Title: Basal tear fluid proteome of male Pax6 heterozygous mutant versus wild-type mice

Tears were collected with a fine capillary from the unwounded eyes of adult male mice, and each sample pooled tears from two animals of the same genotype. The mutants carry one Pax6 allele deleted by ubiquitous CMV-Cre recombination of a floxed Pax6 allele, which models human aniridia. PAX6 is a transcription factor needed for development of the eye, including the cornea and lacrimal gland. Controls carry the same floxed allele but no Cre, so both copies of Pax6 stay intact.

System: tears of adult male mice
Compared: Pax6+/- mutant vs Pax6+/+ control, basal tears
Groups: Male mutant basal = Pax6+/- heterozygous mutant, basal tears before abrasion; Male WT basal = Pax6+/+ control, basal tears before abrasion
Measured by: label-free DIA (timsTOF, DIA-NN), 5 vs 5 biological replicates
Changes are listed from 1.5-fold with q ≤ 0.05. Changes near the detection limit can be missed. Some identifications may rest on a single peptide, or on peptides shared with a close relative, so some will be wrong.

Of 1214 proteins compared, 6 were higher and 6 lower in “Male mutant basal” than in “Male WT basal”.

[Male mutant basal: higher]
symbol	protein id	fold change
Cdcp3	Q8BZE1	3.4-fold
Samhd1	Q60710	2.1-fold
Serpinb11	Q9CQV3	2-fold
Gda	Q9R111	1.8-fold
Arg1	Q61176	1.7-fold
Tnfsf13	Q9D777	1.7-fold

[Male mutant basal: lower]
gene	accession	fold change
Htra1	Q9R118	4.1-fold
Fbln5	Q9WVH9	3.1-fold
Upk1b	Q9Z2C6	2.1-fold
Slc25a4	P48962	2-fold
Galns	Q571E4	1.8-fold
Sri	Q6P069	1.6-fold

The serine protease HTRA1 and the elastic-fibre protein fibulin-5, both linked to the extracellular matrix, are among the proteins lower in mutant tears. A DMBT1-like scavenger-receptor protein, Serpin B11 and arginase-1 are higher. Each sample pools two animals, so individual variation is partly averaged out.